Mus musculus Bod1l, Biorientation of chromosomes in cell division protein 1-like 1 (entries 1 to 163 of 327)

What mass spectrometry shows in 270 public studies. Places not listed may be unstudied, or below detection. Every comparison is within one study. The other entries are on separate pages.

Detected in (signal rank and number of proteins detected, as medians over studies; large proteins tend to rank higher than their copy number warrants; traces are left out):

Th17 cells — #150 of 6000 (1 study)
ML-1 cells — #250 of 7000 (1 study)
MH22a cells — #300 of 6300 (1 study)
KP-1 cells — #370 of 3600 (1 study)
lymph node T cells — #560 of 7000 (1 study)
corpus callosum — #450 of 4500 (1 study)
embryo head — #840 of 7400 (1 study)
B16-F10 cells — #870 of 7400 (1 study)
immortalized macrophages — #450 of 1900 (1 study)
induced regulatory T cells — #640 of 3800 (1 study)
KPK cells — #670 of 3700 (1 study)
naive CD4+ T cells — #740 of 4200 (2 studies, 730 to 760)
activated CD4+ T cells — #810 of 4600 (2 studies, 780 to 840)
activated splenocytes — #1100 of 5000 (1 study)
Th2 cells — #1400 of 7200 (2 studies, 860 to 1900)
NSC-34 cells — #1300 of 6300 (1 study)
blood progenitor cells — #1600 of 8300 (1 study)
cardiomyocytes — #550 of 910 (1 study)
E0771 cells — #1400 of 6000 (1 study)
B cells — #1500 of 6000 (3 studies, 430 to 1700)
colon epithelium (Mus musculus with Citrobacter rodentium) — #1600 of 6300 (1 study)
MutuDC cells — #1600 of 6400 (1 study)
spleen B cells — #1600 of 5900 (2 studies, 1500 to 1700)
forebrain — #1900 of 7600 (1 study)
T cells — #1700 of 6100 (3 studies, 1500 to 2900)
intestinal crypts — #1300 of 3800 (2 studies, 310 to 2300)
bone marrow pro/pre-B cells — #1400 of 4200 (1 study)
pancreatic cancer cells — #1900 of 7100 (1 study)
B16 cells — #1800 of 5600 (1 study)
CD4+ T cells — #2000 of 7200 (4 studies, 880 to 3000)
naive CD8+ T cells — #1600 of 4700 (2 studies, 1400 to 1900)
mast cells — #1900 of 6600 (1 study)
Hoxb8 progenitor cells — #1600 of 4800 (1 study)
cortical GFP-negative cells — #1500 of 3900 (2 studies, 480 to 2500)
colon epithelial cells — #1900 of 5800 (4 studies, 1300 to 2800)
spermatogonia — #2100 of 7300 (1 study)
embryo — #1800 of 5400 (2 studies, 1400 to 2200)
posterior presomitic mesoderm — #2100 of 7400 (1 study)
anterior presomitic mesoderm — #2200 of 7500 (1 study)
head — #2000 of 5800 (1 study)
spermatocytes — #2200 of 7000 (1 study)
peritoneal exudate cells — #1800 of 4700 (1 study)
embryonic fibroblasts — #2100 of 6500 (15 studies, middle half 1500 to 3200)
somites — #2300 of 7500 (1 study)
kidney medullary cells — #1800 of 4200 (1 study)
preMegE bone marrow progenitors — #1800 of 4200 (1 study)
NIH-3T3 cells — #2200 of 6200 (4 studies, 1400 to 3400)
CLU177 cells — #1800 of 4100 (1 study)
bone marrow-derived macrophages — #2400 of 7000 (4 studies, 1200 to 3400)
testis — #2400 of 7200 (5 studies, 410 to 5200)
glomeruli — #2800 of 9700 (1 study)
hepatoma cells — #2700 of 8600 (1 study)
CD8+ T cells — #2400 of 6700 (11 studies, middle half 2000 to 3000)
preCFU-E bone marrow progenitors — #2000 of 4400 (1 study)
lung fibroblasts — #2500 of 7100 (1 study)
spinal cord stem cell cultures — #2100 of 4900 (1 study)
activated B cells — #2700 of 7800 (2 studies, 2300 to 3000)
lung tumor — #2000 of 4400 (1 study)
striatum — #2500 of 7000 (2 studies, 1600 to 3500)
pancreatic epithelial cells — #2300 of 5400 (1 study)
microglia — #2600 of 7000 (5 studies, 1800 to 3100)
embryonic stem cells — #2300 of 5100 (18 studies, middle half 1900 to 3000)
cortical astrocytes — #2600 of 6500 (1 study)
MII oocytes — #2300 of 5200 (2 studies, 2200 to 2500)
lung neutrophils — #2100 of 4200 (1 study)
diaphragm — #2500 of 6100 (1 study)
neuroblastoma tumor — #3000 of 8200 (2 studies, 2300 to 3600)
podocytes — #2800 of 7400 (1 study)
cortical neurons — #2800 of 6900 (3 studies, 1000 to 3000)
N9 microglia — #2700 of 6300 (1 study)
embryonic cerebral cortex — #2700 of 6200 (2 studies, 2100 to 3200)
natural killer cells — #2300 of 4600 (1 study)
gastruloids — #2400 of 5000 (1 study)
AML cells — #2600 of 5600 (1 study)
LLC cells — #2500 of 5500 (1 study)
cortex — #2800 of 6700 (1 study)
retina — #2800 of 6500 (4 studies, 1400 to 3700)
hippocampus — #2900 of 6800 (3 studies, 1100 to 3200)
dentate gyrus granule cell layer — #2100 of 3700 (1 study)
RAW264.7 cells — #2300 of 4500 (2 studies, 1300 to 3400)
muscle stem cells — #2700 of 5900 (2 studies, 2100 to 3200)
leukemia stem cells — #2700 of 6100 (2 studies, 2200 to 3300)
small intestine — #2800 of 6000 (2 studies, 2500 to 3000)
glomerulus — #2800 of 6100 (3 studies, 2700 to 2900)
round spermatids — #2800 of 6100 (2 studies, 2000 to 3600)
mIMCD-3 cells — #2500 of 5100 (2 studies, 1500 to 3600)
blood basophils — #2200 of 3700 (1 study)
inhibitory forebrain neurons — #2200 of 3800 (1 study)
brain — #3100 of 7200 (12 studies, middle half 2300 to 3800)
fibroblasts — #2900 of 6400 (2 studies, 2800 to 3000)
lung adenocarcinoma cells — #2700 of 5500 (1 study)
spinal cord neural stem cells — #2700 of 5400 (1 study)
cerebral cortex — #3200 of 7700 (2 studies, 3200 to 3300)
heart — #2800 of 5400 (4 studies, 2400 to 3400)
GT1-7 cells — #2300 of 3700 (1 study)
J774A.1 cells — #2900 of 5900 (1 study)
peritoneal mast cells — #2600 of 4700 (1 study)
cytotoxic T cells — #3100 of 6600 (5 studies, 2300 to 3500)
IMG microglial cells — #3400 of 7700 (2 studies, 3100 to 3600)
neocortex — #2800 of 5100 (1 study)
femur — #3100 of 6200 (1 study)
blastocyst — #2800 of 5200 (2 studies, 2600 to 3000)
liver sinusoidal endothelial cells — #3200 of 6500 (1 study)
cancer-associated fibroblasts — #2900 of 5500 (1 study)
aorta — #2800 of 4800 (1 study)
cerebellum — #3100 of 6200 (4 studies, 1800 to 4700)
kidney glomerulus — #3700 of 8800 (1 study)
bEnd.3 cells — #3000 of 5600 (1 study)
BMA3.1A7 cells — #3000 of 5500 (1 study)
spinal cord macrophages — #3700 of 8400 (1 study)
spleen — #3500 of 7500 (9 studies, middle half 2600 to 4800)
pluripotent stem cells — #3400 of 7000 (1 study)
Ba/F3 cells — #3000 of 5300 (2 studies, 2600 to 3400)
glomerular endothelial cells — #2600 of 4000 (1 study)
MEF cells — #2900 of 5100 (1 study)
pelvis — #3200 of 6100 (1 study)
cultured hippocampal neurons — #2700 of 4400 (1 study)
neural stem cells — #2600 of 4000 (3 studies, 2000 to 2700)
MIN6 cells — #3800 of 8300 (1 study)
γδT17 cells — #3300 of 6100 (1 study)
immortalized bone marrow-derived macrophages — #3000 of 5100 (3 studies, 2000 to 3300)
late 2-cell embryo — #3100 of 5200 (2 studies, 2700 to 3500)
kidney — #3600 of 7100 (6 studies, 2600 to 5200)
AML12 cells — #3200 of 5600 (2 studies, 2500 to 3900)
primary myoblasts — #2800 of 4100 (1 study)
CGR8 cells — #3400 of 6000 (1 study)
hypothalamus — #3400 of 6200 (2 studies, 3200 to 3700)
large intestine — #3800 of 7300 (1 study)
astrocytes — #3500 of 6200 (1 study)
gonadal adipose tissue — #3600 of 6400 (1 study)
lung — #3500 of 6200 (8 studies, middle half 2700 to 4000)
bone marrow neutrophils — #2900 of 4200 (1 study)
bone marrow inflammatory monocytes — #3700 of 6700 (1 study)
neural retina — #3600 of 6200 (2 studies, 3500 to 3700)
forebrain excitatory neurons — #3100 of 4700 (1 study)
thymus — #4100 of 7900 (2 studies, 3600 to 4600)
liver — #3800 of 6800 (12 studies, middle half 3300 to 4400)
forearm bone — #3800 of 6400 (1 study)
ovary — #3900 of 6900 (2 studies, 3700 to 4100)
subcutaneous white adipose tissue — #3700 of 6100 (1 study)
marginal zone B cells — #3300 of 4900 (1 study)
bone marrow — #4100 of 7600 (2 studies, 3600 to 4700)
splenic marginal zone B cells — #3300 of 4900 (1 study)
thalamus — #4500 of 8800 (1 study)
midbrain — #3500 of 5100 (1 study)
tenocytes — #3900 of 6200 (1 study)
BV-2 cells — #4200 of 7100 (2 studies, 2700 to 5600)
C2C12 cells — #4200 of 7200 (1 study)
spinal cord — #4200 of 6900 (1 study)
colon — #4800 of 8700 (2 studies, 3200 to 6400)
intestine — #4600 of 7800 (2 studies, 4000 to 5200)
Hepa 1-6 cells — #4800 of 7800 (1 study)
skeletal muscle — #4800 of 7500 (2 studies, 4200 to 5300)
stomach — #5000 of 7700 (2 studies, 4100 to 5800)
visceral adipose tissue — #5900 of 8700 (1 study)
primary neurons — #6300 of 9200 (1 study)

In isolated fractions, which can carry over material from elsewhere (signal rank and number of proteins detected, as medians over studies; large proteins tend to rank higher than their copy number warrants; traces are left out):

embryonic stem cells, nuclear extract — #490 of 3800 (1 study)
early differentiated embryonic stem cells, chromatin — #520 of 4200 (1 study)
forebrain excitatory neurons, nucleus — #370 of 2100 (1 study)
epiblast stem cells, chromatin — #670 of 4000 (1 study)
embryonic stem cells, chromatin — #640 of 3400 (4 studies, 500 to 1400)
C2C12 cells, nucleus — #840 of 5800 (1 study)
embryonic fibroblasts, chromatin gradient fraction 4 — #520 of 1900 (1 study)